== Vaccinia virus OPG073 (Core protein OPG073) [P68448] ==

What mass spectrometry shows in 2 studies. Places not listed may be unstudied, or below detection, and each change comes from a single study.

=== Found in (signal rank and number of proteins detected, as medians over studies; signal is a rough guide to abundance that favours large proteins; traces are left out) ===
HFFF-TERT fibroblasts (Homo sapiens with Vaccinia virus) | rank 3800 of 7200 (1 study)

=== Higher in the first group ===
vaccinia virus 6 h vs 18 h mock, in human HFFF-TERT fibroblasts: 5.8x (n=3)
vaccinia virus 8 h vs 18 h mock, in human HFFF-TERT fibroblasts: 13x (n=3)
vaccinia virus 12 h vs 18 h mock, in human HFFF-TERT fibroblasts: 24x (n=3)
vaccinia virus 18 h vs 18 h mock, in human HFFF-TERT fibroblasts: 35x (n=3)
vvDD-IL15 vaccinia virus infection vs mock, in human PANC-1 pancreatic carcinoma cells: 12x (n=4)
vvDD-IL2 vaccinia virus infection vs mock, in human PANC-1 pancreatic carcinoma cells: 11x (n=4)

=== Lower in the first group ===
MG132 (from 2 h after infection) vs no MG132, in vaccinia virus infection at 12 h, in human HFFF-TERT fibroblasts: 2.8x (n=3)